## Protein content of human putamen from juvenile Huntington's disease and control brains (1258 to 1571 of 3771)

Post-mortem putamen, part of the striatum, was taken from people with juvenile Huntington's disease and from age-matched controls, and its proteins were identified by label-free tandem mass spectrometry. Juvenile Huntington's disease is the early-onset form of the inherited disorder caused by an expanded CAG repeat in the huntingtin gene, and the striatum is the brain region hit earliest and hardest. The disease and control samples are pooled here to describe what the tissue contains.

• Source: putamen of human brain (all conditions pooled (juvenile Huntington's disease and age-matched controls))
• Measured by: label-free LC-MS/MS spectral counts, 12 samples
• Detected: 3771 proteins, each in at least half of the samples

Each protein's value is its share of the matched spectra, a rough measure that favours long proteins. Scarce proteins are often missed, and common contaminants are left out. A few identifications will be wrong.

| rank | gene | protein name | share (%) |
| --- | --- | --- | --- |
| 1258 | SERBP1 | SERPINE1 mRNA-binding protein 1 | 0.021 |
| 1259 | NMT1 | Glycylpeptide N-tetradecanoyltransferase 1 | 0.021 |
| 1260 | SH3BGRL2 | SH3 domain-binding glutamic acid-rich-like protein 2 | 0.021 |
| 1261 | EIF3B | Eukaryotic translation initiation factor 3 subunit B | 0.021 |
| 1262 | SAR1A | Small COPII coat GTPase SAR1A | 0.021 |
| 1263 | MPST | 3-mercaptopyruvate sulfurtransferase | 0.021 |
| 1264 | RPL10 | Large ribosomal subunit protein uL16 | 0.021 |
| 1265 | PEPD | Xaa-Pro dipeptidase | 0.021 |
| 1266 | ORM1 | Alpha-1-acid glycoprotein 1 | 0.021 |
| 1267 | NPLOC4 | Nuclear protein localization protein 4 homolog | 0.021 |
| 1268 | GPI | Glucose-6-phosphate isomerase | 0.021 |
| 1269 | ATP1B3 | Sodium/potassium-transporting ATPase subunit beta-3 | 0.021 |
| 1270 | GSTK1 | Glutathione S-transferase kappa 1 | 0.021 |
| 1271 | VPS45 | Vacuolar protein sorting-associated protein 45 | 0.021 |
| 1272 | MTURN | Maturin | 0.021 |
| 1273 | ECI2 | Enoyl-CoA delta isomerase 2 | 0.021 |
| 1274 | GLTP | Glycolipid transfer protein | 0.021 |
| 1275 | RPL10A | Large ribosomal subunit protein uL1 | 0.021 |
| 1276 | LIN7C | Protein lin-7 homolog C | 0.021 |
| 1277 | CP | Ceruloplasmin | 0.021 |
| 1278 | IST1 | IST1 homolog | 0.021 |
| 1279 | FDPS | Farnesyl pyrophosphate synthase | 0.021 |
| 1280 | CHMP4B | Charged multivesicular body protein 4b | 0.021 |
| 1281 | UBQLN2 | Ubiquilin-2 | 0.021 |
| 1282 | PSMA3 | Proteasome subunit alpha type-3 | 0.021 |
| 1283 | NT5E | 5'-nucleotidase | 0.021 |
| 1284 | SACM1L | Phosphatidylinositol-3-phosphatase SAC1 | 0.021 |
| 1285 | PHYHIP | Phytanoyl-CoA hydroxylase-interacting protein | 0.021 |
| 1286 | ABI1 | Abl interactor 1 | 0.02 |
| 1287 | PA2G4 | Proliferation-associated protein 2G4 | 0.02 |
| 1288 | COPS5 | COP9 signalosome complex subunit 5 | 0.02 |
| 1289 | PSMB4 | Proteasome subunit beta type-4 | 0.02 |
| 1290 | PLCD3 | 1-phosphatidylinositol 4,5-bisphosphate phosphodiesterase delta-3 | 0.02 |
| 1291 | SGTB | Small glutamine-rich tetratricopeptide repeat-containing protein beta | 0.02 |
| 1292 | SEPTIN4 | Septin-4 | 0.02 |
| 1293 | CNTFR | Ciliary neurotrophic factor receptor subunit alpha | 0.02 |
| 1294 | PPP1R9B | Neurabin-2 | 0.02 |
| 1295 | ANXA4 | Annexin A4 | 0.02 |
| 1296 | TPRG1L | Tumor protein p63-regulated gene 1-like protein | 0.02 |
| 1297 | KCTD16 | BTB/POZ domain-containing protein KCTD16 | 0.02 |
| 1298 | SEC14L2 | SEC14-like protein 2 | 0.02 |
| 1299 | AP1B1 | AP-1 complex subunit beta-1 | 0.02 |
| 1300 | SH3BGRL3 | SH3 domain-binding glutamic acid-rich-like protein 3 | 0.02 |
| 1301 | DDX6 | Probable ATP-dependent RNA helicase DDX6 | 0.02 |
| 1302 | CPLX1 | Complexin-1 | 0.02 |
| 1303 | CST3 | Cystatin-C | 0.02 |
| 1304 | RPN2 | Dolichyl-diphosphooligosaccharide--protein glycosyltransferase subunit 2 | 0.02 |
| 1305 | NDUFA11 | NADH dehydrogenase [ubiquinone] 1 alpha subcomplex subunit 11 | 0.02 |
| 1306 | NDUFA13 | NADH dehydrogenase [ubiquinone] 1 alpha subcomplex subunit 13 | 0.02 |
| 1307 | CAMKK2 | Calcium/calmodulin-dependent protein kinase kinase 2 | 0.02 |
| 1308 | PTGR2 | Prostaglandin reductase 2 | 0.02 |
| 1309 | IGHG2 | Immunoglobulin heavy constant gamma 2 | 0.02 |
| 1310 | PDPK1 | 3-phosphoinositide-dependent protein kinase 1 | 0.02 |
| 1311 | CDC42EP4 | Cdc42 effector protein 4 | 0.02 |
| 1312 | MAP1LC3A | Microtubule-associated protein 1 light chain 3 alpha | 0.02 |
| 1313 | FBXL16 | F-box/LRR-repeat protein 16 | 0.02 |
| 1314 | ATAT1 | Alpha-tubulin N-acetyltransferase 1 | 0.02 |
| 1315 | PFAS | Phosphoribosylformylglycinamidine synthase | 0.02 |
| 1316 | BDH2 | Dehydrogenase/reductase SDR family member 6 | 0.02 |
| 1317 | PRPF19 | Pre-mRNA-processing factor 19 | 0.02 |
| 1318 | BCR | Breakpoint cluster region protein | 0.02 |
| 1319 | CEP170 | Centrosomal protein of 170 kDa | 0.02 |
| 1320 | UBE2M | NEDD8-conjugating enzyme Ubc12 | 0.02 |
| 1321 | WASF1 | Actin-binding protein WASF1 | 0.02 |
| 1322 | TBC1D10B | TBC1 domain family member 10B | 0.02 |
| 1323 | CUL1 | Cullin-1 | 0.02 |
| 1324 | HINT2 | Adenosine 5'-monophosphoramidase HINT2 | 0.02 |
| 1325 | VGF | Neurosecretory protein VGF | 0.02 |
| 1326 | CD38 | ADP-ribosyl cyclase/cyclic ADP-ribose hydrolase 1 | 0.02 |
| 1327 | GYG1 | Glycogenin-1 | 0.02 |
| 1328 | MFF | Mitochondrial fission factor | 0.02 |
| 1329 | ACYP2 | Acylphosphatase-2 | 0.02 |
| 1330 | PSMD6 | 26S proteasome non-ATPase regulatory subunit 6 | 0.02 |
| 1331 | CNN3 | Calponin-3 | 0.02 |
| 1332 | VPS13A | Intermembrane lipid transfer protein VPS13A | 0.02 |
| 1333 | STK32C | Serine/threonine-protein kinase 32C | 0.02 |
| 1334 | INPP4A | Inositol polyphosphate-4-phosphatase type I A | 0.02 |
| 1335 | HNRNPH2 | Heterogeneous nuclear ribonucleoprotein H2 | 0.019 |
| 1336 | DTNA | Dystrobrevin alpha | 0.019 |
| 1337 | SCP2 | Sterol carrier protein 2 | 0.019 |
| 1338 | SCAI | Protein SCAI | 0.019 |
| 1339 | MAP6D1 | MAP6 domain-containing protein 1 | 0.019 |
| 1340 | LCP1 | Plastin-2 | 0.019 |
| 1341 | PEX5L | PEX5-related protein | 0.019 |
| 1342 | ACOT9 | Acyl-coenzyme A thioesterase 9, mitochondrial | 0.019 |
| 1343 | DIRAS2 | GTP-binding protein Di-Ras2 | 0.019 |
| 1344 | PFDN5 | Prefoldin subunit 5 | 0.019 |
| 1345 | ERLIN2 | Erlin-2 | 0.019 |
| 1346 | PDCD5 | Programmed cell death protein 5 | 0.019 |
| 1347 | BCL2L13 | Bcl-2-like protein 13 | 0.019 |
| 1348 | GART | Trifunctional purine biosynthetic protein adenosine-3 | 0.019 |
| 1349 | TOM1 | Target of Myb1 membrane trafficking protein | 0.019 |
| 1350 | DDOST | Dolichyl-diphosphooligosaccharide--protein glycosyltransferase 48 kDa subunit | 0.019 |
| 1351 | RPLP1 | Large ribosomal subunit protein P1 | 0.019 |
| 1352 | FMNL2 | Formin-like protein 2 | 0.019 |
| 1353 | GALK1 | Galactokinase | 0.019 |
| 1354 | TBC1D17 | TBC1 domain family member 17 | 0.019 |
| 1355 | COL6A1 | Collagen alpha-1(VI) chain | 0.019 |
| 1356 | MCCC1 | Methylcrotonoyl-CoA carboxylase subunit alpha, mitochondrial | 0.019 |
| 1357 | RPS11 | Small ribosomal subunit protein uS17 | 0.019 |
| 1358 | SEPTIN10 | Septin-10 | 0.019 |
| 1359 | ADAM10 | Disintegrin and metalloproteinase domain-containing protein 10 | 0.019 |
| 1360 | CPT2 | Carnitine O-palmitoyltransferase 2, mitochondrial | 0.019 |
| 1361 | RDH11 | Retinol dehydrogenase 11 | 0.019 |
| 1362 | MLC1 | Membrane protein MLC1 | 0.019 |
| 1363 | DYNLL2 | Dynein light chain 2, cytoplasmic | 0.019 |
| 1364 | NCKIPSD | NCK-interacting protein with SH3 domain | 0.019 |
| 1365 | MTX2 | Metaxin-2 | 0.019 |
| 1366 | JPT1 | Jupiter microtubule associated homolog 1 | 0.019 |
| 1367 | PGM2 | Phosphopentomutase | 0.019 |
| 1368 | RABEP1 | Rab GTPase-binding effector protein 1 | 0.019 |
| 1369 | RGS14 | Regulator of G-protein signaling 14 | 0.019 |
| 1370 | DENR | Density-regulated protein | 0.019 |
| 1371 | GDAP1L1 | Ganglioside-induced differentiation-associated protein 1-like 1 | 0.019 |
| 1372 | UBA5 | Ubiquitin-like modifier-activating enzyme 5 | 0.019 |
| 1373 | RPS13 | Small ribosomal subunit protein uS15 | 0.019 |
| 1374 | CAMKK1 | Calcium/calmodulin-dependent protein kinase kinase 1 | 0.019 |
| 1375 | GSTT1 | Glutathione S-transferase theta-1 | 0.019 |
| 1376 | STOM | Stomatin | 0.019 |
| 1377 | NID1 | Nidogen-1 | 0.019 |
| 1378 | EIF5 | Eukaryotic translation initiation factor 5 | 0.019 |
| 1379 | GNG3 | Guanine nucleotide-binding protein G(I)/G(S)/G(O) subunit gamma-3 | 0.019 |
| 1380 | NUDT5 | ADP-sugar pyrophosphatase | 0.019 |
| 1381 | CLSTN1 | Calsyntenin-1 | 0.018 |
| 1382 | ATOX1 | Copper transport protein ATOX1 | 0.018 |
| 1383 | RHEB | GTP-binding protein Rheb | 0.018 |
| 1384 | VWA5A | von Willebrand factor A domain-containing protein 5A | 0.018 |
| 1385 | ADAM22 | Disintegrin and metalloproteinase domain-containing protein 22 | 0.018 |
| 1386 | GPM6B | Neuronal membrane glycoprotein M6-b | 0.018 |
| 1387 | RMDN3 | Regulator of microtubule dynamics protein 3 | 0.018 |
| 1388 | RO60 | RNA-binding protein RO60 | 0.018 |
| 1389 | MTX1 | Metaxin-1 | 0.018 |
| 1390 | CSNK2B | Casein kinase II subunit beta | 0.018 |
| 1391 | LAMTOR1 | Ragulator complex protein LAMTOR1 | 0.018 |
| 1392 | VPS26A | Vacuolar protein sorting-associated protein 26A | 0.018 |
| 1393 | MGLL | Monoglyceride lipase | 0.018 |
| 1394 | NIT1 | Deaminated glutathione amidase | 0.018 |
| 1395 | TARDBP | TAR DNA-binding protein 43 | 0.018 |
| 1396 | TST | Thiosulfate sulfurtransferase | 0.018 |
| 1397 | ARL2 | ADP-ribosylation factor-like protein 2 | 0.018 |
| 1398 | GNB4 | Guanine nucleotide-binding protein subunit beta-4 | 0.018 |
| 1399 | CRACDL | CRACD-like protein | 0.018 |
| 1400 | CKAP4 | Cytoskeleton-associated protein 4 | 0.018 |
| 1401 | IMPDH2 | Inosine-5'-monophosphate dehydrogenase 2 | 0.018 |
| 1402 | ENSA | Alpha-endosulfine | 0.018 |
| 1403 | FKBP2 | Peptidyl-prolyl cis-trans isomerase FKBP2 | 0.018 |
| 1404 | OCIAD1 | OCIA domain-containing protein 1 | 0.018 |
| 1405 | PVALB | Parvalbumin alpha | 0.018 |
| 1406 | SRGAP3 | SLIT-ROBO Rho GTPase-activating protein 3 | 0.018 |
| 1407 | FABP7 | Fatty acid-binding protein, brain | 0.018 |
| 1408 | DYNLRB1 | Dynein light chain roadblock-type 1 | 0.018 |
| 1409 | PANK4 | 4'-phosphopantetheine phosphatase | 0.018 |
| 1410 | VPS51 | Vacuolar protein sorting-associated protein 51 homolog | 0.018 |
| 1411 | CAPS | Calcyphosin | 0.018 |
| 1412 | HNRNPDL | Heterogeneous nuclear ribonucleoprotein D-like | 0.018 |
| 1413 | ANKS1B | Ankyrin repeat and sterile alpha motif domain-containing protein 1B | 0.018 |
| 1414 | SPARCL1 | SPARC-like protein 1 | 0.018 |
| 1415 | CAMK1D | Calcium/calmodulin-dependent protein kinase type 1D | 0.018 |
| 1416 | ERO1A | ERO1-like protein alpha | 0.018 |
| 1417 | PAK3 | Serine/threonine-protein kinase PAK 3 | 0.018 |
| 1418 | CARMIL2 | Capping protein, Arp2/3 and myosin-I linker protein 2 | 0.018 |
| 1419 | AGFG1 | Arf-GAP domain and FG repeat-containing protein 1 | 0.018 |
| 1420 | RSU1 | Ras suppressor protein 1 | 0.018 |
| 1421 | APLP1 | Amyloid beta precursor like protein 1 | 0.018 |
| 1422 | CLASP1 | CLIP-associating protein 1 | 0.018 |
| 1423 | SDCBP | Syntenin-1 | 0.018 |
| 1424 | CRABP1 | Cellular retinoic acid-binding protein 1 | 0.018 |
| 1425 | WASL | Actin nucleation-promoting factor WASL | 0.018 |
| 1426 | NRXN3 | Neurexin-3 | 0.018 |
| 1427 | CCNY | Cyclin-Y | 0.018 |
| 1428 | RPL27 | Large ribosomal subunit protein eL27 | 0.018 |
| 1429 | MAST3 | Microtubule-associated serine/threonine-protein kinase 3 | 0.018 |
| 1430 | ISOC2 | Isochorismatase domain-containing protein 2 | 0.018 |
| 1431 | ADSS2 | Adenylosuccinate synthetase isozyme 2 | 0.018 |
| 1432 | ACSS1 | Acetyl-coenzyme A synthetase 2-like, mitochondrial | 0.018 |
| 1433 | BRK1 | Protein BRICK1 | 0.018 |
| 1434 | ACHE | Acetylcholinesterase | 0.018 |
| 1435 | UCHL5 | Ubiquitin carboxyl-terminal hydrolase | 0.018 |
| 1436 | PGAM2 | Phosphoglycerate mutase 2 | 0.018 |
| 1437 | RABL6 | Rab-like protein 6 | 0.018 |
| 1438 | WDR13 | WD repeat-containing protein 13 | 0.018 |
| 1439 | RPL23A | Large ribosomal subunit protein uL23 | 0.018 |
| 1440 | PALM2AKAP2 | PALM2-AKAP2 fusion protein | 0.018 |
| 1441 | GMPR2 | GMP reductase 2 | 0.018 |
| 1442 | CD200 | OX-2 membrane glycoprotein | 0.018 |
| 1443 | NDUFA4 | Cytochrome c oxidase subunit NDUFA4 | 0.018 |
| 1444 | SYNGR3 | Synaptogyrin-3 | 0.017 |
| 1445 | TIMM50 | Mitochondrial import inner membrane translocase subunit TIM50 | 0.017 |
| 1446 | CMBL | Carboxymethylenebutenolidase homolog | 0.017 |
| 1447 | STAT3 | Signal transducer and activator of transcription 3 | 0.017 |
| 1448 | DDX19A | ATP-dependent RNA helicase DDX19A | 0.017 |
| 1449 | SCARB2 | Lysosome membrane protein 2 | 0.017 |
| 1450 | TSN | Translin | 0.017 |
| 1451 | ELOB | Elongin-B | 0.017 |
| 1452 | FUBP1 | Far upstream element-binding protein 1 | 0.017 |
| 1453 | EXOC2 | Exocyst complex component 2 | 0.017 |
| 1454 | VAC14 | Protein VAC14 homolog | 0.017 |
| 1455 | EIF3L | Eukaryotic translation initiation factor 3 subunit L | 0.017 |
| 1456 | KYAT1 | Kynurenine--oxoglutarate transaminase 1 | 0.017 |
| 1457 | UFC1 | Ubiquitin-fold modifier-conjugating enzyme 1 | 0.017 |
| 1458 | PGRMC2 | Membrane-associated progesterone receptor component 2 | 0.017 |
| 1459 | MINDY1 | Ubiquitin carboxyl-terminal hydrolase MINDY-1 | 0.017 |
| 1460 | CORO7-PAM16 | Coronin | 0.017 |
| 1461 | RBMX | RNA-binding motif protein, X chromosome | 0.017 |
| 1462 | PFDN6 | Prefoldin subunit 6 | 0.017 |
| 1463 | UBE2V2 | Ubiquitin-conjugating enzyme E2 variant 2 | 0.017 |
| 1464 | ZC2HC1A | Zinc finger C2HC domain-containing protein 1A | 0.017 |
| 1465 | CPPED1 | Serine/threonine-protein phosphatase CPPED1 | 0.017 |
| 1466 | PSMA4 | Proteasome subunit alpha type-4 | 0.017 |
| 1467 | GPRIN1 | G protein-regulated inducer of neurite outgrowth 1 | 0.017 |
| 1468 | UBE2K | Ubiquitin-conjugating enzyme E2 K | 0.017 |
| 1469 | RPL19 | Ribosomal protein L19 | 0.017 |
| 1470 | PTGES2 | Prostaglandin E synthase 2 | 0.017 |
| 1471 | TPM1 | Tropomyosin alpha-1 chain | 0.017 |
| 1472 | GGCT | Gamma-glutamylcyclotransferase | 0.017 |
| 1473 | CHCHD6 | MICOS complex subunit | 0.017 |
| 1474 | ARF4 | ADP-ribosylation factor 4 | 0.017 |
| 1475 | SRSF3 | Serine/arginine-rich splicing factor 3 | 0.017 |
| 1476 | GATM | Glycine amidinotransferase, mitochondrial | 0.017 |
| 1477 | MTMR2 | Phosphatidylinositol-3,5-bisphosphate 3-phosphatase MTMR2 | 0.017 |
| 1478 | LGI3 | Leucine-rich repeat LGI family member 3 | 0.017 |
| 1479 | NEO1 | Neogenin | 0.017 |
| 1480 | ISYNA1 | Inositol-3-phosphate synthase 1 | 0.017 |
| 1481 | AP3M2 | AP-3 complex subunit mu-2 | 0.017 |
| 1482 | NECAB1 | N-terminal EF-hand calcium-binding protein 1 | 0.017 |
| 1483 | ACAN | Aggrecan core protein | 0.017 |
| 1484 | ACOX1 | Peroxisomal acyl-coenzyme A oxidase 1 | 0.017 |
| 1485 | SPTAN1 | Spectrin alpha chain, non-erythrocytic 1 | 0.017 |
| 1486 | TTC1 | Tetratricopeptide repeat protein 1 | 0.017 |
| 1487 | APOO | MICOS complex subunit MIC26 | 0.017 |
| 1488 | GNB5 | Guanine nucleotide-binding protein subunit beta-5 | 0.017 |
| 1489 | EIF3M | Eukaryotic translation initiation factor 3 subunit M | 0.017 |
| 1490 | MRAS | Ras-related protein M-Ras | 0.017 |
| 1491 | PPP1R9A | Neurabin-1 | 0.017 |
| 1492 | EXOC3 | Exocyst complex component 3 | 0.017 |
| 1493 | DCTN3 | Dynactin subunit 3 | 0.017 |
| 1494 | CD82 | CD82 antigen | 0.017 |
| 1495 | PLLP | Plasmolipin | 0.017 |
| 1496 | AGT | Angiotensinogen | 0.017 |
| 1497 | NEBL | Nebulette | 0.017 |
| 1498 | SERPINA3 | Alpha-1-antichymotrypsin | 0.017 |
| 1499 | RAP2B | Ras-related protein Rap-2b | 0.017 |
| 1500 | LGALSL | Galectin-related protein | 0.017 |
| 1501 | KHDRBS1 | KH domain-containing, RNA-binding, signal transduction-associated protein 1 | 0.017 |
| 1502 | ATG7 | Ubiquitin-like modifier-activating enzyme ATG7 | 0.017 |
| 1503 | NDUFS5 | NADH dehydrogenase [ubiquinone] iron-sulfur protein 5 | 0.017 |
| 1504 | ACP1 | Low molecular weight phosphotyrosine protein phosphatase | 0.017 |
| 1505 | SBDS | Ribosome maturation protein SBDS | 0.017 |
| 1506 | ABLIM2 | Actin-binding LIM protein 2 | 0.017 |
| 1507 | HARS1 | Histidine--tRNA ligase, cytoplasmic | 0.017 |
| 1508 | PDLIM5 | PDZ and LIM domain protein 5 | 0.017 |
| 1509 | PSMD12 | 26S proteasome non-ATPase regulatory subunit 12 | 0.016 |
| 1510 | SNX9 | Sorting nexin-9 | 0.016 |
| 1511 | DNM3 | Dynamin-3 | 0.016 |
| 1512 | RPL13A | Large ribosomal subunit protein uL13 | 0.016 |
| 1513 | GSK3B | Glycogen synthase kinase-3 beta | 0.016 |
| 1514 | ETF1 | Eukaryotic peptide chain release factor subunit 1 | 0.016 |
| 1515 | NDUFC2 | NADH dehydrogenase [ubiquinone] 1 subunit C2 | 0.016 |
| 1516 | IGLL5 | Immunoglobulin lambda-like polypeptide 5 | 0.016 |
| 1517 | HECTD4 | Probable E3 ubiquitin-protein ligase HECTD4 | 0.016 |
| 1518 | LZTFL1 | Leucine zipper transcription factor-like protein 1 | 0.016 |
| 1519 | FAHD1 | Oxaloacetate tautomerase FAHD1, mitochondrial | 0.016 |
| 1520 | SPR | Sepiapterin reductase | 0.016 |
| 1521 | GLRX3 | Glutaredoxin-3 | 0.016 |
| 1522 | CNPY2 | Protein canopy homolog 2 | 0.016 |
| 1523 | UCHL3 | Ubiquitin carboxyl-terminal hydrolase isozyme L3 | 0.016 |
| 1524 | ATAD1 | Outer mitochondrial transmembrane helix translocase | 0.016 |
| 1525 | RPS16 | Small ribosomal subunit protein uS9 | 0.016 |
| 1526 | PPP1R21 | Protein phosphatase 1 regulatory subunit 21 | 0.016 |
| 1527 | CZIB | CXXC motif containing zinc binding protein | 0.016 |
| 1528 | UFL1 | E3 UFM1-protein ligase 1 | 0.016 |
| 1529 | NRGN | Neurogranin | 0.016 |
| 1530 | DNAJA3 | DnaJ homolog subfamily A member 3, mitochondrial | 0.016 |
| 1531 | LIPE | Hormone-sensitive lipase | 0.016 |
| 1532 | DCUN1D1 | DCN1-like protein 1 | 0.016 |
| 1533 | YBX1 | Y-box-binding protein 1 | 0.016 |
| 1534 | NF1 | Neurofibromin | 0.016 |
| 1535 | ACBD7 | Acyl-CoA-binding domain-containing protein 7 | 0.016 |
| 1536 | CMAS | N-acylneuraminate cytidylyltransferase | 0.016 |
| 1537 | FNTA | Protein farnesyltransferase/geranylgeranyltransferase type-1 subunit alpha | 0.016 |
| 1538 | NDUFA3 | NADH dehydrogenase [ubiquinone] 1 alpha subcomplex subunit 3 | 0.016 |
| 1539 | ARPP19 | cAMP-regulated phosphoprotein 19 | 0.016 |
| 1540 | UBXN1 | UBX domain-containing protein 1 | 0.016 |
| 1541 | SNX5 | Sorting nexin-5 | 0.016 |
| 1542 | INF2 | Inverted formin-2 | 0.016 |
| 1543 | PMVK | Phosphomevalonate kinase | 0.016 |
| 1544 | MTCH1 | Mitochondrial carrier homolog 1 | 0.016 |
| 1545 | K7N7A8 | Ubiquitin carboxyl-terminal hydrolase MINDY | 0.016 |
| 1546 | MCAM | Cell surface glycoprotein MUC18 | 0.016 |
| 1547 | TECR | Very-long-chain enoyl-CoA reductase | 0.016 |
| 1548 | PRKAB2 | 5'-AMP-activated protein kinase subunit beta-2 | 0.016 |
| 1549 | EFR3B | Protein EFR3 homolog B | 0.016 |
| 1550 | HBS1L | HBS1-like protein | 0.016 |
| 1551 | FOLH1 | Glutamate carboxypeptidase 2 | 0.016 |
| 1552 | LNPK | Endoplasmic reticulum junction formation protein lunapark | 0.016 |
| 1553 | ATP6AP1 | V-type proton ATPase subunit S1 | 0.016 |
| 1554 | DNPH1 | 2'-deoxynucleoside 5'-phosphate N-hydrolase 1 | 0.016 |
| 1555 | DAG1 | Dystroglycan 1 | 0.016 |
| 1556 | CPT1A | Carnitine O-palmitoyltransferase 1, liver isoform | 0.016 |
| 1557 | TIPRL | TIP41-like protein | 0.016 |
| 1558 | AHCYL2 | Adenosylhomocysteinase 3 | 0.016 |
| 1559 | GNG10 | Guanine nucleotide-binding protein G(I)/G(S)/G(O) subunit gamma-10 | 0.016 |
| 1560 | RPL23 | Large ribosomal subunit protein uL14 | 0.016 |
| 1561 | PSMD10 | 26S proteasome non-ATPase regulatory subunit 10 | 0.016 |
| 1562 | MTOR | Serine/threonine-protein kinase mTOR | 0.016 |
| 1563 | OLFM1 | Noelin | 0.016 |
| 1564 | UFM1 | Ubiquitin-fold modifier 1 | 0.016 |
| 1565 | PFDN2 | Prefoldin subunit 2 | 0.016 |
| 1566 | INPP5A | Inositol polyphosphate-5-phosphatase A | 0.016 |
| 1567 | SNPH | Syntaphilin | 0.016 |
| 1568 | PFDN1 | Prefoldin subunit 1 | 0.016 |
| 1569 | INPP1 | Inositol polyphosphate 1-phosphatase | 0.016 |
| 1570 | COPS8 | COP9 signalosome complex subunit 8 | 0.016 |
| 1571 | GAA | Lysosomal alpha-glucosidase | 0.016 |